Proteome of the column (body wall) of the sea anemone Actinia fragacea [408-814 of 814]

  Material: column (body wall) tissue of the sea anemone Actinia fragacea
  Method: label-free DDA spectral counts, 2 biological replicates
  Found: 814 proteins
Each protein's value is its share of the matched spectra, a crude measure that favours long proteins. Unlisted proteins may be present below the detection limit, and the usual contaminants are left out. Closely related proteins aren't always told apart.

LOC116298362 (Acyl-CoA-binding protein-like): 0.056%; LOC116299297 (Epsin-2-like): 0.056%; LOC116292010 (Claspin-like): 0.056%; LOC116298756 (Ras-related protein Rab-2): 0.056%; LOC116303169 (Radixin-like): 0.054%; LOC116306884 (Histone H2A): 0.054%; LOC116293155 (Succinate dehydrogenase [ubiquinone] flavoprotein subunit, mitochondrial): 0.054%; LOC116294998 (Tubulin alpha-3 chain-like): 0.054%; LOC116290889 (Major vault protein): 0.054%; LOC116292694 (Hemicentin-2-like): 0.054%; LOC116287952 (Glucosidase 2 subunit beta): 0.053%; LOC116308764 (Lysosomal alpha-glucosidase-like): 0.053%; LOC116286839 (Zyxin): 0.053%; LOC116291322 (Phosphatidylinositol-binding clathrin assembly protein LAP-like): 0.052%.
LOC116299976 (Protein disulfide-isomerase): 0.052%; LOC116300912 (60S ribosomal protein L4-like): 0.052%; LOC116300284 (Large ribosomal subunit protein uL6): 0.052%; LOC116290885 (Neprilysin-like): 0.052%; LOC116295567 (40S ribosomal protein S19-like): 0.052%; LOC116303766 (Ras-related protein Rab-14): 0.052%; LOC116300735 (Uncharacterized protein LOC116300735): 0.052%; LOC116293747 (Aminopeptidase N-like): 0.052%; LOC116297861 (Cytochrome c oxidase subunit 4 isoform 1, mitochondrial-like): 0.052%; LOC116293802 (Medium-chain specific acyl-CoA dehydrogenase, mitochondrial): 0.052%; LOC116305119 (40S ribosomal protein S8): 0.052%; LOC116298646 (cathepsin X): 0.052%; LOC116290783 (threonine--tRNA ligase): 0.052%; LOC116293970 (Coronin): 0.05%.
LOC116297087 (Electron transfer flavoprotein subunit alpha): 0.05%; LOC116305138 (Succinate--CoA ligase): 0.05%; LOC116298807 (protein disulfide-isomerase): 0.05%; LOC116304714 (Uncharacterized protein LOC116304714): 0.05%; LOC116288248 (T-complex protein 1 subunit alpha): 0.05%; LOC116301406 (Succinate-semialdehyde dehydrogenase): 0.05%; LOC116306122 (T-complex protein 1 subunit gamma): 0.05%; LOC116295634 (Prohibitin): 0.05%; LOC116298363 (Programmed cell death 6-interacting protein-like): 0.05%; LOC116289398 (T-complex protein 1 subunit beta): 0.05%; LOC116299018 (Heat shock 70 kDa protein 4-like isoform X1): 0.05%; LOC116299159 (S-methyl-5'-thioadenosine phosphorylase): 0.049%; LOC116292054 (Cathepsin L1-like): 0.049%; LOC116304569 (Basic proline-rich protein-like): 0.049%.
LOC116288513 (Proteasome subunit alpha type): 0.049%; LOC116288113 (Proliferation-associated protein 2G4-like): 0.049%; LOC116298613 (Uricase): 0.049%; LOC116308701 (Uncharacterized protein LOC116308701): 0.049%; LOC116296927 (RNA-binding protein RO60): 0.049%; LOC116295253 (Dystrophin-like): 0.049%; LOC116306389 (2-amino-3-ketobutyrate coenzyme A ligase, mitochondrial): 0.049%; LOC116288363 (Uncharacterized protein LOC116288363): 0.049%; LOC116299362 (Aminopeptidase NAALADL1): 0.049%; LOC116287167 (Uncharacterized protein LOC116287167): 0.049%; LOC116307094 (Glucosamine-6-phosphate isomerase): 0.049%; LOC116303457 (Ornithine aminotransferase): 0.049%; LOC116292260 (Xaa-Pro aminopeptidase 1-like): 0.049%; LOC116293739 (Uncharacterized protein LOC116293739): 0.049%.
LOC116288379 (Lipoxygenase homology domain-containing protein 1-like): 0.049%; LOC116295943 (Betaine--homocysteine S-methyltransferase 1-like): 0.049%; LOC116288652 (Heat shock cognate 70 kDa protein-like): 0.047%; LOC116303416 (40S ribosomal protein S15a-like): 0.047%; LOC116306860 (Uncharacterized protein LOC116306860): 0.047%; LOC116300603 (Uncharacterized protein LOC116300603): 0.047%; LOC116290932 (Uncharacterized protein LOC116290932): 0.047%; LOC116306811 (Uncharacterized protein LOC116306811): 0.047%; LOC116293457 (dihydrofolate reductase): 0.047%; LOC116306881 (Hematopoietic prostaglandin D synthase-like isoform X1): 0.047%; LOC116293898 (Asparagine--tRNA ligase, cytoplasmic): 0.047%; LOC116294760 (Myotrophin-like): 0.047%; LOC116300731 (Fibrinogen C domain-containing protein 1-like): 0.047%; LOC116292888 (Heterogeneous nuclear ribonucleoprotein A1-like): 0.047%.
LOC116308642 (D-erythrulose reductase-like): 0.047%; LOC116308923 (Galaxin-like): 0.046%; LOC116305500 (Uncharacterized protein LOC116305500): 0.046%; LOC116302933 (Small ubiquitin-related modifier): 0.046%; LOC116302490 (Uncharacterized protein LOC116302490 isoform X2): 0.046%; LOC116290948 (cystathionine gamma-lyase): 0.046%; LOC116303982 (Uncharacterized protein LOC116303982): 0.046%; LOC116296805 (U6 snRNA-associated Sm-like protein LSm6): 0.046%; LOC116298718 (Coadhesin-like): 0.045%; LOC116304475 (Malic enzyme): 0.045%; LOC116291007 (CD59 glycoprotein-like): 0.045%; LOC116287372 (Polyadenylate-binding protein): 0.045%; LOC116308768 (Hephaestin-like protein isoform X1): 0.045%; LOC116300255 (Nucleobindin-2-like): 0.045%.
LOC116290375 (Large ribosomal subunit protein P2): 0.045%; LOC116293307 (Cathepsin B-like): 0.045%; LOC116296656 (Uncharacterized protein LOC116296656): 0.045%; LOC116304908 (60S ribosomal protein L18-like): 0.045%; LOC116296725 (Integrin beta): 0.045%; LOC116293847 (Tetraspanin): 0.045%; A0A515MEM9 (DELTA-actitoxin-Afr1e): 0.045%; LOC116291870 (glycogenin glucosyltransferase): 0.045%; LOC116301791 (ADP-ribosylation factor): 0.045%; LOC116291956 (Clathrin light chain): 0.045%; LOC116288581 (3-hydroxyisobutyrate dehydrogenase): 0.045%; LOC116289889 (Uncharacterized protein LOC116289889): 0.045%; LOC116295842 (N-acetylgalactosamine kinase-like): 0.043%; LOC116293405 (Uncharacterized protein LOC116293405): 0.043%.
LOC116301758 (Eukaryotic translation initiation factor 3 subunit F): 0.043%; LOC116294103 (Calcium-binding protein 39-like): 0.043%; LOC116303493 (26S proteasome regulatory subunit 6B): 0.043%; LOC116290634 (Dolichyl-diphosphooligosaccharide--protein glycosyltransferase subunit 1): 0.043%; LOC116287542 (Glycine--tRNA ligase): 0.043%; LOC116290024 (Biliverdin reductase A-like): 0.043%; LOC116298244 (H(+)-transporting two-sector ATPase): 0.043%; LOC116298252 (Serine/threonine-protein phosphatase 2A 65 kDa regulatory subunit A alpha isoform-like): 0.043%; LOC116287320 (Trifunctional enzyme subunit beta, mitochondrial): 0.043%; LOC116298079 (Coatomer subunit beta): 0.043%; LOC116294631 (Large ribosomal subunit protein uL22): 0.043%; LOC116301202 (Uncharacterized protein LOC116301202): 0.043%; LOC116295621 (Microtubule-associated protein Jupiter): 0.042%; LOC116308182 (Uncharacterized protein LOC116308182): 0.042%.
LOC116296722 (Uncharacterized protein LOC116296722): 0.042%; LOC116303122 (S-formylglutathione hydrolase): 0.042%; LOC116305451 (Proteasome subunit alpha type): 0.042%; LOC116300703 (Valine--tRNA ligase): 0.042%; LOC116289539 (60S ribosomal protein L3-like): 0.042%; LOC116297301 (Protein LONG AFTER FAR-RED 3-like): 0.042%; LOC116293963 (Uncharacterized protein YMR196W-like isoform X1): 0.042%; LOC116287824 (Neurotrypsin-like): 0.042%; LOC116296610 (Inositol-1-monophosphatase): 0.042%; LOC116308411 (Riboflavin-binding protein-like): 0.042%; LOC116296641 (Collagen alpha-1(IX) chain-like): 0.042%; LOC116303855 (Transcription factor BTF3): 0.04%; LOC116286972 (Sorting nexin-3): 0.04%; LOC116304095 (Universal stress protein A-like protein): 0.04%.
LOC116287348 (High mobility group protein B1-like isoform X1): 0.04%; LOC116291963 (Translationally-controlled tumor protein homolog): 0.04%; LOC116295620 (Uncharacterized protein LOC116295620 isoform X2): 0.04%; LOC116303859 (Cdc42 homolog): 0.04%; LOC116290900 (Xylose isomerase): 0.04%; LOC116308440 (Probable S-adenosylmethionine-dependent methyltransferase At5g37990): 0.04%; LOC116300701 (Small ribosomal subunit protein uS13): 0.04%; LOC116307851 (Uncharacterized protein LOC116307851): 0.04%; LOC116290094 (Dolichyl-diphosphooligosaccharide--protein glycosyltransferase subunit 2): 0.04%; LOC116298541 (Adenosine kinase): 0.04%; LOC116294577 (Actin-related protein 2/3 complex subunit 4): 0.04%; LOC116293718 (CSC1-like protein ERD4): 0.04%; LOC116301733 (Hypoxanthine phosphoribosyltransferase): 0.037%; LOC116298266 (Uncharacterized protein LOC116298266): 0.037%.
LOC116294800 (Splicing factor 3A subunit 1): 0.037%; LOC116288200 (Ras-like protein RAS2): 0.037%; LOC116301410 (Aminomethyltransferase): 0.037%; LOC116299584 (Mammalian ependymin-related protein 1-like): 0.037%; LOC116303098 (Plasminogen-like): 0.037%; LOC116293598 (Carbonic anhydrase): 0.037%; LOC116293578 (Uncharacterized protein LOC116293578): 0.037%; LOC116298382 (Small ribosomal subunit protein uS17): 0.037%; LOC116287356 (N-acetylglucosamine-6-sulfatase-like): 0.037%; LOC116295041 (KappaPI-actitoxin-Avd3e-like): 0.037%; LOC116304999 (LOW QUALITY PROTEIN: uncharacterized protein LOC116304999): 0.037%; LOC116302212 (Protein CASC4-like isoform X1): 0.037%; LOC116299581 (Mammalian ependymin-related protein 1-like): 0.037%; LOC116294612 (40S ribosomal protein S6): 0.037%.
LOC116290248 (Uncharacterized protein LOC116290248): 0.037%; LOC116295216 (Calcineurin subunit B type 1): 0.037%; LOC116286728 (D-lactate dehydrogenase (cytochrome)): 0.037%; LOC116303643 (Small ribosomal subunit protein eS17): 0.037%; LOC116299072 (Heat shock factor-binding protein 1): 0.037%; LOC116292139 (Large ribosomal subunit protein uL5): 0.037%; LOC116297465 (Protein PRRC1-like): 0.037%; LOC116300781 (Large ribosomal subunit protein uL2): 0.037%; LOC116288167 (Guanine nucleotide-binding protein subunit alpha): 0.036%; LOC116297478 (methylmalonate-semialdehyde dehydrogenase (CoA acylating)): 0.036%; LOC116302224 (Pyruvate carboxylase): 0.036%; LOC116308254 (Nicotinamide phosphoribosyltransferase): 0.036%; LOC116295926 (Uncharacterized protein LOC116295926): 0.036%; LOC116304173 (Mechanosensory protein 2-like): 0.036%.
LOC116293308 (Heterogeneous nuclear ribonucleoprotein D-like isoform X1): 0.036%; LOC116302853 (AP-2 complex subunit alpha): 0.036%; LOC116294383 (UTP--glucose-1-phosphate uridylyltransferase): 0.036%; LOC116292790 (Acyl-CoA dehydrogenase family member 10-like): 0.036%; LOC116302789 (Uncharacterized protein LOC116302789): 0.036%; LOC116305289 (Oligomycin sensitivity conferral protein): 0.036%; LOC116295945 (Elongation factor 1-gamma): 0.036%; LOC116289909 (ATP synthase subunit b): 0.036%; LOC116293368 (Uncharacterized protein LOC116293368): 0.036%; LOC116291174 (Phosphomannomutase): 0.036%; LOC116289578 (arginine--tRNA ligase): 0.036%; LOC116296150 (Guanylate cyclase): 0.036%; LOC116307767 (Isocitrate dehydrogenase): 0.036%; LOC116295640 (T-complex protein 1 subunit epsilon): 0.036%.
LOC116300145 (Prohibitin): 0.036%; LOC116298423 (Guanine nucleotide-binding protein subunit alpha-12-like): 0.036%; LOC116301764 (Protein disulfide-isomerase): 0.036%; LOC116293889 (Dolichyl-diphosphooligosaccharide--protein glycosyltransferase 48 kDa subunit): 0.036%; LOC116301239 (Testin-like isoform X1): 0.036%; LOC116299487 (Deoxynucleoside triphosphate triphosphohydrolase SAMHD1-like): 0.036%; LOC116291958 (Uncharacterized protein LOC116291958): 0.036%; LOC116296960 (Aldose 1-epimerase): 0.035%; LOC116298215 (60S ribosomal protein L7a): 0.035%; LOC116290617 (Gelsolin, cytoplasmic-like): 0.035%; LOC116295559 (Hemicentin-1-like): 0.035%; LOC116305581 (Uncharacterized protein LOC116305581): 0.035%; LOC116295430 (Collagen alpha-1(I) chain-like): 0.035%; LOC116301743 (ZP domain-containing protein-like): 0.035%.
LOC116300431 (Deleted in malignant brain tumors 1 protein-like isoform X1): 0.035%; LOC116296816 (Xaa-Pro aminopeptidase 1-like isoform X1): 0.035%; LOC116297682 (Uncharacterized protein LOC116297682): 0.035%; LOC116303936 (S-adenosylmethionine synthase): 0.033%; LOC116291536 (Fibropellin-1-like): 0.033%; LOC116288606 (Uncharacterized protein LOC116288606): 0.033%; LOC116286507 (Large ribosomal subunit protein eL30): 0.033%; LOC116296801 (Endophilin-A3-like): 0.033%; LOC116287309 (60S ribosomal protein L23a-like): 0.033%; LOC116296620 (NADH dehydrogenase [ubiquinone] flavoprotein 2, mitochondrial-like): 0.033%; LOC116291430 (Protein LZIC-like): 0.033%; LOC116294531 (V-type proton ATPase subunit G): 0.033%; LOC116295370 (Aminopeptidase): 0.033%; LOC116287466 (Uncharacterized protein LOC116287466): 0.033%.
LOC116304055 (von Willebrand factor D and EGF domain-containing protein-like): 0.033%; LOC116289667 (GTP-binding nuclear protein): 0.033%; LOC116289952 (Glutathione reductase): 0.033%; LOC116295973 (ATP synthase-coupling factor 6, mitochondrial-like): 0.033%; LOC116294515 (Leucine-rich repeat flightless-interacting protein 2-like): 0.033%; LOC116303685 (F-actin-capping protein subunit beta): 0.033%; LOC116308490 (Guanine nucleotide-binding protein subunit gamma): 0.033%; LOC116294139 (Small ribosomal subunit protein RACK1): 0.033%; LOC116300320 (4-trimethylaminobutyraldehyde dehydrogenase-like): 0.033%; LOC116304789 (Glutathione hydrolase 1 proenzyme-like): 0.033%; LOC116301872 (Uncharacterized protein LOC116301872 isoform X1): 0.033%; LOC116307139 (von Willebrand factor A domain-containing protein 7-like): 0.033%; LOC116297031 (N(G),N(G)-dimethylarginine dimethylaminohydrolase 1-like): 0.033%; LOC116299393 (Serine/threonine-protein phosphatase): 0.033%.
LOC116290562 (Zinc finger RNA-binding protein-like): 0.033%; LOC116298198 (Twinfilin): 0.033%; LOC116308635 (Nucleosome assembly protein 1-like 1): 0.033%; LOC116302321 (15-oxoprostaglandin 13-reductase): 0.033%; LOC116296427 (Proteasome subunit beta): 0.03%; LOC116306822 (Small ribosomal subunit protein uS9): 0.03%; LOC116307083 (Ectonucleoside triphosphate diphosphohydrolase 1-like): 0.03%; LOC116295815 (Antho-RFamide neuropeptides type 2-like isoform X1): 0.03%; LOC116302439 (Secreted protein PRY1-like): 0.03%; LOC116291117 (Uncharacterized protein LOC116291117): 0.03%; LOC116308597 (Large ribosomal subunit protein uL11): 0.03%; LOC116299572 (Proteasome subunit alpha type): 0.03%; LOC116303777 (omega-amidase): 0.03%; LOC116307528 (N-acetylneuraminate lyase): 0.03%.
LOC116298099 (Prosaposin-like): 0.03%; LOC116306260 (Dipeptidyl peptidase 3): 0.03%; LOC116296968 (Nucleoside diphosphate kinase): 0.03%; LOC116289196 (U6 snRNA-associated Sm-like protein LSm2): 0.03%; LOC116299574 (Collagen alpha-1(I) chain-like isoform X1): 0.03%; LOC116294132 (Toll-interacting protein-like): 0.03%; LOC116289412 (U6 snRNA-associated Sm-like protein LSm3): 0.03%; LOC116304268 (Uncharacterized protein LOC116304268): 0.03%; LOC116303512 (Adhesion G protein-coupled receptor B2-like isoform X1): 0.03%; LOC116287103 (Golgi-associated plant pathogenesis-related protein 1-like): 0.03%; LOC116297040 (Aminopeptidase NAALADL1-like): 0.03%; LOC116295505 (Cytochrome b-c1 complex subunit 6, mitochondrial-like): 0.03%; LOC116291596 (60S ribosomal protein L36): 0.03%; LOC116290846 (40S ribosomal protein S14): 0.03%.
LOC116296187 (Proteasome subunit beta): 0.03%; LOC116294917 (Purple acid phosphatase): 0.03%; LOC116295882 (Proteasome subunit alpha type): 0.03%; LOC116292475 (Vesicle-associated membrane protein-associated protein B-like): 0.03%; LOC116297631 (Cysteine-rich protein 2-like): 0.03%; LOC116304721 (Peptidase M20 domain-containing protein 2): 0.03%; LOC116299558 (Small ribosomal subunit protein uS15): 0.03%; LOC116300037 (Basic leucine zipper and W2 domain-containing protein 1-like): 0.029%; LOC116288369 (Serine/threonine protein phosphatase 2A regulatory subunit): 0.029%; LOC116289090 (Prefoldin subunit 5-like isoform X1): 0.029%; LOC116292106 (Electron transfer flavoprotein subunit beta): 0.029%; LOC116298052 (Dynamin-related protein DNM1-like): 0.029%; LOC116308765 (procollagen-proline 3-dioxygenase): 0.029%; LOC116304912 (Arsenite methyltransferase): 0.029%.
LOC116307680 (Acidic mammalian chitinase-like): 0.029%; LOC116300761 (Uncharacterized protein LOC116300761): 0.029%; LOC116296580 (Stress-70 protein, mitochondrial-like): 0.029%; LOC116294643 (Protein diaphanous homolog 2-like isoform X1): 0.029%; LOC116308077 (Uncharacterized protein LOC116308077): 0.029%; LOC116306158 (Serine-arginine protein 55-like): 0.029%; LOC116293840 (Protein lin-7 homolog): 0.029%; LOC116305439 (Serine/arginine-rich splicing factor 10): 0.029%; LOC116296881 (Protein FAM49B-like): 0.029%; LOC116291949 (Coactosin-like protein): 0.029%; LOC116306146 (Peroxiredoxin-5): 0.029%; LOC116293369 (Uncharacterized protein LOC116293369): 0.029%; LOC116300304 (Profilin): 0.029%; LOC116295151 (Cathepsin L1-like): 0.029%.
LOC116306451 (Uncharacterized protein LOC116306451): 0.029%; LOC116300149 (Phenylalanine--tRNA ligase beta subunit): 0.029%; LOC116306205 (Transcriptional activator protein Pur-beta-like isoform X1): 0.029%; LOC116303256 (Succinate dehydrogenase [ubiquinone] iron-sulfur subunit, mitochondrial): 0.029%; LOC116300180 (Sorting nexin-30-like): 0.029%; LOC116289672 (Mitogen-activated protein kinase): 0.029%; LOC116307821 (Methionine--tRNA ligase, cytoplasmic): 0.029%; LOC116290376 (Uncharacterized methyltransferase-like C25B8.10 isoform X1): 0.029%; LOC116297251 (Large ribosomal subunit protein uL30): 0.026%; LOC116286646 (Isoleucine--tRNA ligase, cytoplasmic): 0.026%; LOC116290842 (Uncharacterized protein LOC116290842): 0.026%; LOC116298930 (40S ribosomal protein S27): 0.026%; LOC116289405 (Histone H3-like): 0.026%; LOC116309041 (Glutamate carboxypeptidase 2-like): 0.026%.
LOC116303690 (Cytochrome c): 0.026%; LOC116291686 (Lysosome-associated membrane glycoprotein 5): 0.026%; LOC116293613 (Protein NipSnap homolog 1-like): 0.026%; LOC116308546 (Uncharacterized protein LOC116308546): 0.026%; LOC116300604 (Glycine cleavage system H protein): 0.026%; LOC116302716 (RNA helicase): 0.026%; LOC116294718 (Syntaxin-7): 0.026%; LOC116299314 (Amyloid beta A4 precursor protein-binding family B member 1-interacting protein-like isoform X1): 0.026%; LOC116308009 (Choline transporter-like protein): 0.026%; LOC116293185 (Protein scribble homolog): 0.026%; LOC116295976 (alpha-L-fucosidase): 0.026%; LOC116291922 (Large ribosomal subunit protein eL6): 0.026%; LOC116298273 (Cdc42-interacting protein 4 homolog): 0.026%; LOC116297018 (Protein phosphatase 1B-like): 0.026%.
LOC116290636 (Septin): 0.026%; LOC116287301 (Uncharacterized protein LOC116287301): 0.026%; LOC116303830 (Dihydrolipoyllysine-residue succinyltransferase component of 2-oxoglutarate dehydrogenase complex, mitochondrial): 0.026%; P0DUW9 (DELTA-actitoxin-Afr1d): 0.026%; LOC116305851 (Uncharacterized protein LOC116305851 isoform X1): 0.026%; LOC116286412 (small monomeric GTPase): 0.026%; LOC116291256 (Myoferlin-like isoform X1): 0.026%; LOC116306418 (Calretinin-like isoform X1): 0.026%; LOC116289305 (AP-1 complex subunit gamma): 0.026%; LOC116293595 (Uridylate-specific endoribonuclease): 0.026%; LOC116296149 (E2 ubiquitin-conjugating enzyme): 0.026%; LOC116306956 (Uncharacterized protein LOC116306956): 0.026%; LOC116301762 (Uncharacterized protein LOC116301762): 0.026%; LOC116304091 (Universal stress protein A-like protein): 0.026%.
LOC116298437 (ADP-ribosylation factor-binding protein GGA2-like): 0.026%; LOC116301241 (Testin-like): 0.026%; LOC116293919 (Myb-like protein X): 0.026%; LOC116293184 (Adenosine deaminase): 0.026%; LOC116296118 (CAP-Gly domain-containing linker protein 1-like): 0.026%; LOC116301139 (Methyltransferase-like protein 27): 0.026%; LOC116299207 (methylmalonyl-CoA mutase): 0.026%; LOC116300823 (Uncharacterized protein LOC116300823): 0.026%; LOC116294813 (Melanotransferrin-like): 0.026%; LOC116288769 (protein-ribulosamine 3-kinase): 0.026%; LOC116307150 (methionine adenosyltransferase): 0.026%; LOC116307168 (3-ketoacyl-CoA thiolase, mitochondrial-like): 0.026%; LOC116295166 (Synaptic vesicle membrane protein VAT-1 homolog): 0.026%; LOC116297418 (Large ribosomal subunit protein eL14): 0.026%.
LOC116305917 (U6 snRNA-associated Sm-like protein LSm8): 0.021%; LOC116299945 (Uncharacterized protein LOC116299945 isoform X1): 0.021%; LOC116306798 (Unconventional myosin-VI-like isoform X1): 0.021%; LOC116302596 (Calponin-1-like): 0.021%; LOC116307431 (Uncharacterized protein LOC116307431): 0.021%; LOC116302213 (40S ribosomal protein S15): 0.021%; LOC116290534 (Rootletin-like isoform X1): 0.021%; LOC116301461 (Calcium homeostasis modulator protein 5-like): 0.021%; LOC116299395 (procollagen-proline 4-dioxygenase): 0.021%; LOC116305530 (Acidic mammalian chitinase-like): 0.021%; LOC116292589 (Calnexin-like): 0.021%; LOC116296137 (Sodium/calcium exchanger NCL1-like isoform X1): 0.021%; LOC116305144 (Guanine nucleotide-binding protein G(I) subunit alpha): 0.021%; LOC116294613 (monoamine oxidase): 0.021%.
LOC116289964 (Disks large homolog 1-like isoform X1): 0.021%; LOC116306711 (Endoplasmic reticulum resident protein 44-like): 0.021%; LOC116301802 (26S proteasome regulatory subunit 6A-B): 0.021%; LOC116300826 (Extended synaptotagmin-2-like): 0.021%; LOC116297917 (Obg-like ATPase 1): 0.021%; LOC116298141 (carbonyl reductase (NADPH)): 0.021%; LOC116301726 (RNA-binding protein Nova-1-like isoform X1): 0.021%; LOC116296707 (Poly(RC)-binding protein 3-like): 0.021%; LOC116305965 (Aconitate hydratase, mitochondrial): 0.021%; LOC116299325 (Protein enabled homolog isoform X1): 0.021%; LOC116299494 (Protein lethal(2)essential for life-like): 0.021%; LOC116301665 (E3 ubiquitin-protein ligase TRIM71-like): 0.021%; LOC116290380 (T-complex protein 1 subunit zeta-like): 0.021%; LOC116294928 (protein-tyrosine-phosphatase): 0.021%.
LOC116292545 (Guanine nucleotide-binding protein G(s) subunit alpha): 0.021%; LOC116288099 (Rap1 GTPase-GDP dissociation stimulator 1-like isoform X1): 0.021%; LOC116300679 (Transportin-1-like): 0.021%; LOC116304682 (NADH dehydrogenase [ubiquinone] flavoprotein 1, mitochondrial): 0.021%; LOC116287417 (glutamate carboxypeptidase II): 0.021%; LOC116301978 (N-acetyl-D-glucosamine kinase): 0.021%; LOC116301653 (26S proteasome regulatory subunit 10B): 0.021%; LOC116298552 (vesicle-fusing ATPase): 0.021%; LOC116304452 (Pleckstrin homology domain-containing family F member 2-like): 0.021%; LOC116297235 (Cytochrome b-c1 complex subunit 2, mitochondrial-like): 0.021%; LOC116287962 (phenylalanine--tRNA ligase): 0.021%; LOC116300298 (ADP/ATP translocase): 0.021%; LOC116292804 (Annexin): 0.021%; LOC116297210 (Vacuolar proton pump subunit B): 0.021%.
LOC116289666 (Beta-ureidopropionase): 0.021%; LOC116287196 (gamma-glutamylcyclotransferase): 0.021%; LOC116293629 (40S ribosomal protein S21): 0.021%; LOC116288068 (guanylate kinase): 0.021%; LOC116304421 (Alpha-dioxygenase 2-like): 0.021%; LOC116292256 (phenylalanine 4-monooxygenase): 0.021%; LOC116289658 (Protein-L-isoaspartate(D-aspartate) O-methyltransferase): 0.021%; LOC116288521 (Uncharacterized protein LOC116288521): 0.021%; LOC116298878 (ADP-ribosylhydrolase ARH1): 0.021%; LOC116297776 (ATP synthase subunit gamma): 0.021%; LOC116307209 (Ropporin-1-like protein): 0.021%; LOC116301426 (Ubiquitin-conjugating enzyme E2 N): 0.021%; LOC116290423 (Elongation factor 1-delta-like isoform X1): 0.021%; LOC116304116 (Trifunctional enzyme subunit alpha, mitochondrial): 0.021%.
LOC116305716 (creatine kinase): 0.021%; LOC116291760 (phosphoethanolamine N-methyltransferase): 0.021%; LOC116308794 (Protein FAM114A2-like): 0.021%; LOC116305171 (NAD(P) transhydrogenase, mitochondrial): 0.021%; LOC116305449 (Mitochondrial-processing peptidase subunit beta): 0.021%; LOC116299016 (Calcium-transporting ATPase): 0.021%; LOC116306444 (Vacuolar protein sorting-associated protein 35): 0.021%; LOC116287105 (Transmembrane emp24 domain-containing protein 4-like): 0.021%; LOC116307866 (UDP-N-acetylglucosamine diphosphorylase): 0.021%; LOC116301837 (26S proteasome regulatory subunit 8): 0.021%; LOC116293512 (cAMP-dependent protein kinase): 0.021%; LOC116294174 (Core histone macro-H2A.1-like): 0.021%; LOC116293636 (non-specific serine/threonine protein kinase): 0.021%; LOC116293416 (Protein-L-isoaspartate O-methyltransferase): 0.021%.
LOC116291185 (Actin-related protein 2/3 complex subunit): 0.021%.